**Pseudoalteromonas sp. 13-15 proteins 30 minutes after infection with podophage PSA-HP1 versus uninfected cells**

Pseudoalteromonas sp. 13-15 was infected with PSA-HP1, a lytic T7-like podophage, at a multiplicity of about five, and compared with uninfected cultures sampled at the same time. Time is counted from the dilution step that follows 15 minutes of adsorption. The phage's latent period is about 60 minutes, so at 30 minutes infection is midway.

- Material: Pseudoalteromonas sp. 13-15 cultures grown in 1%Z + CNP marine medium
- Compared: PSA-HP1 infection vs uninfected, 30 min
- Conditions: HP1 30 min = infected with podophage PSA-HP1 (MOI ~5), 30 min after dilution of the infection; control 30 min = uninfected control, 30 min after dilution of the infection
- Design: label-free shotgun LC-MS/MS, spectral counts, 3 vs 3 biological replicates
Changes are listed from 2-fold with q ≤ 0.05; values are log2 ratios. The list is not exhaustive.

Of 2260 proteins tested, 202 were higher and 10 lower in “HP1 30 min” than in “control 30 min”.

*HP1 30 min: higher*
- ATS72_04375 – beta-ketoacyl synthase	+4.7, 3/3 agree
- ATS72_05955 – 2OG-Fe(II) oxygenase	+4.7, 3/3 agree
- ATS72_13415 – Fe-S protein assembly chaperone HscA	+4.6, 3/3 agree
- ATS72_07480 – methionine synthase	+4.4, 3/3 agree
- ATS72_14120 – 16S rRNA (cytidine(1402)-2'-O)-methyltransferase	+4.4, 3/3 agree
- ATS72_03240 – aminopeptidase N	+4.3, 3/3 agree
- ATS72_09885 – 23S rRNA (adenine(2030)-N(6))-methyltransferase RlmJ	+4.0, 3/3 agree
- ATS72_17560 – response regulator	+3.9, 3/3 agree
- ATS72_05260 – dTMP kinase	+3.7, 3/3 agree
- ATS72_04260 – DNA-binding response regulator	+3.6, 3/3 agree
- ATS72_15435 – L-aspartate oxidase	+3.6, 3/3 agree
- ATS72_11340 – glutamine--fructose-6-phosphate transaminase (isomerizing)	+3.6, 3/3 agree
- ATS72_12860 – hypothetical protein	+3.4, 3/3 agree
- ATS72_04820 – tryptophan synthase subunit beta	+3.4, 3/3 agree
- ATS72_02600 – putative methylaconitate Delta-isomerase PrpF	+3.3, 3/3 agree
- ATS72_08285 – sigma-54-dependent Fis family transcriptional regulator	+3.3, 3/3 agree
- ATS72_12080 – ABC transporter ATP-binding protein	+3.3, 3/3 agree
- ATS72_06230 – competence protein ComFB	+3.1, 3/3 agree
- ATS72_00815 – peptidase M16	+3.1, 3/3 agree
- ATS72_01085 – leucine--tRNA ligase	+3.1, 3/3 agree
- ATS72_08140 – N utilization substance protein B	+3.1, 3/3 agree
- ATS72_00505 – peptidylprolyl isomerase	+3.1, 3/3 agree
- ATS72_17010 – ATP-binding protein	+3.1, 3/3 agree
- ATS72_07220 – hypothetical protein	+3.1, 3/3 agree
- ATS72_18675 – homogentisate 1,2-dioxygenase	+3.0, 3/3 agree
- ATS72_11255 – alkaline phosphatase	+3.0, 3/3 agree
- ATS72_08900 – peroxide stress protein YaaA	+3.0, 3/3 agree
- ATS72_05015 – branched-chain amino acid aminotransferase	+3.0, 3/3 agree
- ATS72_16330 – hypothetical protein	+2.9, 3/3 agree
- ATS72_01965 – arsenate reductase (glutaredoxin)	+2.9, 3/3 agree
- ATS72_15295 – DNA-binding response regulator	+2.9, 3/3 agree
- ATS72_10180 – deoxyribose-phosphate aldolase	+2.9, 3/3 agree
- ATS72_07485 – 5-methyltetrahydrofolate--homocysteine methyltransferase	+2.9, 3/3 agree
- ATS72_02375 – glutamate synthase large subunit	+2.9, 3/3 agree
- ATS72_06725 – bifunctional tetrahydrofolate synthase/dihydrofolate synthase	+2.8, 3/3 agree
- ATS72_14800 – 3-methyl-2-oxobutanoate hydroxymethyltransferase	+2.8, 3/3 agree
- ATS72_04250 – NADP-dependent 6-phosphogluconate dehydrogenase	+2.8, 3/3 agree
- ATS72_05205 – hypothetical protein	+2.8, 3/3 agree
- ATS72_06135 – N-acetyltransferase	+2.8, 3/3 agree
- ATS72_17005 – hypothetical protein	+2.8, 3/3 agree
- ATS72_10915 – diaminopimelate decarboxylase	+2.8, 3/3 agree
- ATS72_08450 – valine--tRNA ligase	+2.7, 3/3 agree
- ATS72_07580 – 23S rRNA (guanine(1835)-N(2))-methyltransferase	+2.7, 3/3 agree
- HP1_6frm_25642:26532_rev	+2.7, 3/3 agree
- ATS72_06695 – diguanylate phosphodiesterase	+2.7, 3/3 agree
- ATS72_07755 – YajQ family cyclic di-GMP-binding protein	+2.7, 3/3 agree
- ATS72_12505 – nitroreductase family protein	+2.7, 3/3 agree
- ATS72_15820 – arginine N-succinyltransferase	+2.7, 3/3 agree
- ATS72_15870 – glucose-1-phosphate adenylyltransferase	+2.7, 3/3 agree
- ATS72_09345 – bifunctional 4'-phosphopantothenoylcysteine decarboxylase/phosphopantothenoylcysteine synthetase	+2.7, 3/3 agree
- ATS72_13595 – CMP-N-acetylneuraminic acid synthetase	+2.7, 3/3 agree
- ATS72_10005 – adenylosuccinate synthase	+2.6, 3/3 agree
- ATS72_05910 – helicase	+2.6, 3/3 agree
- ATS72_06805 – 23S rRNA (uridine(2552)-2'-O)-methyltransferase	+2.6, 3/3 agree
- ATS72_12895 – orotate phosphoribosyltransferase	+2.6, 3/3 agree
- ATS72_06520 – type I methionyl aminopeptidase	+2.6, 3/3 agree
- ATS72_12945 – acetolactate synthase 2 catalytic subunit	+2.6, 3/3 agree
- ATS72_15180 – ribosomal subunit interface protein	+2.6, 3/3 agree
- ATS72_15075 – ribosome biogenesis GTPase Der	+2.6, 3/3 agree
- ATS72_06540 – 4a-hydroxytetrahydrobiopterin dehydratase	+2.6, 3/3 agree
- ATS72_07925 – LysR family transcriptional regulator	+2.5, 3/3 agree
- ATS72_10280 – arginine N-succinyltransferase	+2.5, 3/3 agree
- ATS72_11730 – class II fumarate hydratase	+2.5, 3/3 agree
- ATS72_00115 – chemotaxis protein CheR	+2.5, 3/3 agree
- ATS72_13260 – tryptophan--tRNA ligase	+2.5, 3/3 agree
- ATS72_00275 – sigma-54-dependent Fis family transcriptional regulator	+2.5, 3/3 agree
- ATS72_05970 – hypothetical protein	+2.5, 3/3 agree
- ATS72_13220 – shikimate kinase	+2.5, 3/3 agree
- ATS72_10660 – acyl-CoA thioesterase II	+2.4, 3/3 agree
- ATS72_16215 – ribonuclease D	+2.4, 3/3 agree
- ATS72_13175 – transcriptional regulator	+2.4, 3/3 agree
- ATS72_14405 – chromosome segregation protein SMC	+2.4, 3/3 agree
- ATS72_08150 – 3,4-dihydroxy-2-butanone-4-phosphate synthase	+2.4, 3/3 agree
- ATS72_17020 – hypothetical protein	+2.4, 3/3 agree
- ATS72_08560 – monooxygenase	+2.4, 3/3 agree
- ATS72_13050 – hypothetical protein	+2.4, 3/3 agree
- ATS72_04175 – ribonucleotide-diphosphate reductase subunit beta	+2.4, 3/3 agree
- ATS72_07490 – homoserine O-succinyltransferase	+2.4, 3/3 agree
- ATS72_15470 – ribonuclease III	+2.3, 3/3 agree
- ATS72_05285 – 3-oxoacyl-[acyl-carrier-protein] reductase	+2.3, 3/3 agree
- ATS72_03995 – methylmalonate-semialdehyde dehydrogenase (CoA acylating)	+2.3, 3/3 agree
- ATS72_04010 – isovaleryl-CoA dehydrogenase	+2.3, 3/3 agree
- ATS72_03030 – serine--tRNA ligase	+2.3, 3/3 agree
- ATS72_13600 – acetylneuraminic acid synthetase	+2.3, 3/3 agree
- ATS72_16095 – GGDEF domain-containing protein	+2.3, 3/3 agree
- ATS72_13850 – ribosome biogenesis GTPase RsgA	+2.2, 3/3 agree
- ATS72_02310 – response regulator	+2.2, 3/3 agree
- ATS72_15805 – hypothetical protein	+2.2, 3/3 agree
- ATS72_00590 – glutamate--cysteine ligase	+2.2, 3/3 agree
- ATS72_02585 – methylisocitrate lyase	+2.2, 3/3 agree
- ATS72_14560 – hybrid sensor histidine kinase/response regulator	+2.1, 3/3 agree
- ATS72_07165 – fumarylacetoacetase	+2.1, 3/3 agree
- ATS72_14820 – RNA polymerase-binding protein DksA	+2.0, 3/3 agree
- ATS72_06500 – ribosome-recycling factor	+2.0, 3/3 agree
- ATS72_13025 – YihA family ribosome biogenesis GTP-binding protein	+2.0, 3/3 agree
- ATS72_00670 – aromatic amino acid aminotransferase	+2.0, 3/3 agree
- ATS72_07625 – aspartate carbamoyltransferase	+2.0, 3/3 agree
- ATS72_05215	+2.0, 3/3 agree
- ATS72_00850 – chorismate synthase	+2.0, 3/3 agree
- ATS72_07965 – glycine C-acetyltransferase	+2.0, 3/3 agree
- ATS72_15260 – RNA polymerase sigma factor RpoS	+1.9, 3/3 agree
- ATS72_13365 – glutathione-disulfide reductase	+1.9, 3/3 agree
- ATS72_05420 – transcription-repair coupling factor	+1.9, 3/3 agree
- ATS72_08690 – tyrosine--tRNA ligase	+1.9, 3/3 agree
- ATS72_16150 – bifunctional imidazole glycerol-phosphate dehydratase/histidinol phosphatase	+1.9, 3/3 agree
- ATS72_11020 – DUF480 domain-containing protein	+1.9, 3/3 agree
- ATS72_04310 – hypothetical protein	+1.8, 3/3 agree
- ATS72_11450 – tRNA uridine-5-carboxymethylaminomethyl(34) synthesis enzyme MnmG	+1.8, 3/3 agree
- ATS72_08185 – bifunctional aspartate kinase/homoserine dehydrogenase I	+1.8, 3/3 agree
- ATS72_06675 – cysteine--tRNA ligase	+1.8, 3/3 agree
- ATS72_15130 – PilZ domain-containing protein	+1.7, 3/3 agree
- ATS72_12555 – hypothetical protein	+1.7, 3/3 agree
- ATS72_00405 – chemotaxis response regulator protein-glutamate methylesterase	+1.7, 3/3 agree
- ATS72_14765 – phosphoglycerate kinase	+1.7, 3/3 agree
- ATS72_11490 – chromosomal replication initiation protein DnaA	+1.7, 3/3 agree
- ATS72_13655 – UDP-glucose 6-dehydrogenase	+1.6, 3/3 agree
- ATS72_04470 – keto-deoxy-phosphogluconate aldolase	+1.6, 3/3 agree
- ATS72_04100 – RNA helicase	+1.6, 3/3 agree
- ATS72_05950 – ATP-dependent RNA helicase RhlE	+1.6, 3/3 agree
- ATS72_03440 – phosphoglucomutase, alpha-D-glucose phosphate-specific	+1.5, 3/3 agree
- ATS72_04475 – phosphogluconate dehydratase	+1.5, 3/3 agree
- ATS72_03535 – asparagine--tRNA ligase	+1.5, 3/3 agree
- ATS72_06010 – phosphoribosylformylglycinamidine cyclo-ligase	+1.5, 3/3 agree
- ATS72_00495 – isoleucine--tRNA ligase	+1.5, 3/3 agree
- ATS72_15015 – DEAD/DEAH box helicase	+1.5, 3/3 agree
- ATS72_11910 – porphobilinogen synthase	+1.5, 3/3 agree
- ATS72_03145 – adenylosuccinate lyase	+1.4, 3/3 agree
- ATS72_16830 – malate synthase G	+1.4, 3/3 agree
- ATS72_14385 – glycine cleavage system protein T	+1.3, 3/3 agree
- ATS72_14180 – 16S rRNA (cytosine(1402)-N(4))-methyltransferase	+1.3, 3/3 agree
- ATS72_03285 – 23S rRNA (guanine(2445)-N(2))/(guanine(2069)-N(7))- methyltransferase	+1.2, 3/3 agree
- ATS72_09440 – transcriptional regulator PdhR	+1.2, 3/3 agree
- ATS72_15515 – phosphopyruvate hydratase	+1.2, 3/3 agree
- ATS72_01470 – peptidase M16	+1.2, 3/3 agree
- ATS72_10575 – sulfite reductase	+1.2, 3/3 agree
- ATS72_09635 – bifunctional phosphoribosylaminoimidazolecarboxamide formyltransferase/IMP cyclohydrolase	+1.2, 3/3 agree
- ATS72_02955 – isocitrate dehydrogenase, NADP-dependent	+1.2, 3/3 agree
- ATS72_06710 – amidophosphoribosyltransferase	+1.1, 3/3 agree
- ATS72_09545 – 2,3-bisphosphoglycerate-independent phosphoglycerate mutase	+1.1, 3/3 agree
- ATS72_04255 – pyruvate kinase	+1.1, 3/3 agree
- ATS72_04710 – methionine--tRNA ligase	+1.1, 3/3 agree

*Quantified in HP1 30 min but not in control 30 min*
- HP1_6frm_36887:38110_rev	3/3 replicates
- HP1_6frm_34930:36198_rev	3/3 replicates
- HP1_6frm_9977:10936_fwd	3/3 replicates
- HP1_6frm_27416:29341_rev	3/3 replicates
- HP1_6frm_34070:34498_rev	3/3 replicates
- HP1_6frm_34482:35288_rev	3/3 replicates
- HP1_6frm_23715:24491_rev	3/3 replicates
- HP1_6frm_22551:23201_rev	3/3 replicates
- HP1_6frm_26747:27406_rev	3/3 replicates
- HP1_6frm_38083:39351_rev	3/3 replicates
- HP1_6frm_9274:9969_fwd	3/3 replicates
- HP1_6frm_43073:43582_rev	3/3 replicates
- HP1_6frm_32640:33599_rev	3/3 replicates
- HP1_6frm_25302:25709_rev	3/3 replicates
- HP1_6frm_2377:4632_fwd	3/3 replicates
- ATS72_16790 – exonuclease SbcD	3/3 replicates
- HP1_6frm_30482:31162_rev	3/3 replicates
- HP1_6frm_405:2360_fwd	3/3 replicates
- HP1_6frm_41366:41938_rev	3/3 replicates
- ATS72_02580 – GntR family transcriptional regulator	3/3 replicates
- HP1_6frm_36116:36625_rev	3/3 replicates
- ATS72_00225 – hypothetical protein	3/3 replicates
- ATS72_03435 – replication initiation regulator SeqA	3/3 replicates
- ATS72_08270 – response regulator	3/3 replicates
- ATS72_04145 – 3-phosphoshikimate 1-carboxyvinyltransferase	3/3 replicates
- HP1_6frm_40201:41055_rev	3/3 replicates
- HP1_6frm_36603:36929_rev	3/3 replicates
- ATS72_09455 – nicotinate-nucleotide diphosphorylase (carboxylating)	3/3 replicates
- ATS72_01910 – thioredoxin-dependent thiol peroxidase	3/3 replicates
- HP1_6frm_31801:32340_rev	3/3 replicates
- ATS72_05245 – metal-dependent hydrolase	3/3 replicates
- ATS72_02445 – 4-hydroxy-tetrahydrodipicolinate reductase	3/3 replicates
- HP1_6frm_29939:30253_rev	3/3 replicates
- ATS72_11795 – hypothetical protein	3/3 replicates
- HP1_6frm_23233:23736_rev	3/3 replicates
- ATS72_16080 – LOG family protein	3/3 replicates
- ATS72_00380 – cobyrinic acid a,c-diamide synthase	3/3 replicates
- HP1_6frm_30235:30507_rev	3/3 replicates
- HP1_6frm_15934:20769_fwd	3/3 replicates
- ATS72_13505 – dTDP-4-dehydrorhamnose 3,5-epimerase	3/3 replicates
- ATS72_11825 – oligopeptidase B	3/3 replicates
- ATS72_09870 – diguanylate phosphodiesterase	3/3 replicates
- HP1_6frm_33882:34082_rev	3/3 replicates
- ATS72_05925 – cystathionine beta-lyase	3/3 replicates
- HP1_6frm_11502:12299_fwd	3/3 replicates
- ATS72_07200 – methylglyoxal synthase	3/3 replicates
- HP1_6frm_10933:11463_fwd	3/3 replicates
- ATS72_10870 – CBS domain-containing protein	3/3 replicates
- HP1_6frm_39612:40085_rev	3/3 replicates
- ATS72_12360 – hypothetical protein	3/3 replicates
- HP1_6frm_24622:24903_rev	3/3 replicates
- HP1_6frm_24467:24910_rev	3/3 replicates
- ATS72_16795 – exonuclease sbcCD subunit D	3/3 replicates
- ATS72_00100 – flagellar biosynthesis anti-sigma factor FlgM	3/3 replicates
- ATS72_18670 – maleylacetoacetate isomerase	3/3 replicates
- ATS72_17240 – recombinase RecQ	3/3 replicates
- ATS72_01015 – RNA recognition motif containing protein	3/3 replicates
- ATS72_18185 – GGDEF domain-containing protein	3/3 replicates
- ATS72_08180 – homoserine kinase	3/3 replicates
- ATS72_13180 – O-succinylhomoserine (thiol)-lyase	3/3 replicates
- HP1_6frm_7143:8846_fwd	3/3 replicates

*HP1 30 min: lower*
- ATS72_15780 – choline dehydrogenase	-2.6, 3/3 agree
- ATS72_03465 – DUF805 domain-containing protein	-2.2, 3/3 agree
- ATS72_15220 – cell division protein FtsB	-2.1, 3/3 agree
- ATS72_07640 – penicillin-binding protein 1B	-1.9, 3/3 agree
- ATS72_10655 – glycerol-3-phosphate 1-O-acyltransferase	-1.7, 3/3 agree
- ATS72_15585 – acyl-CoA dehydrogenase	-1.4, 3/3 agree
- ATS72_00600 – magnesium/cobalt efflux protein	-1.4, 3/3 agree
- ATS72_12600 – 50S ribosomal protein L6	-1.1, 3/3 agree
- ATS72_05900 – acyl-CoA dehydrogenase	-1.0, 3/3 agree

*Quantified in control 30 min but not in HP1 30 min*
- ATS72_15565 – efflux transporter periplasmic adaptor subunit	3/3 replicates

Besides many phage proteins detected only in infected cells, several host enzymes of amino-acid metabolism rise, including methionine synthase, tryptophan synthase beta and a branched-chain aminotransferase. The host ribonucleotide reductase beta subunit also increases; this enzyme supplies deoxynucleotides for DNA synthesis, and neither phage encodes its own. Choline dehydrogenase, the cell-division protein FtsB and penicillin-binding protein 1B are among the few proteins that decrease.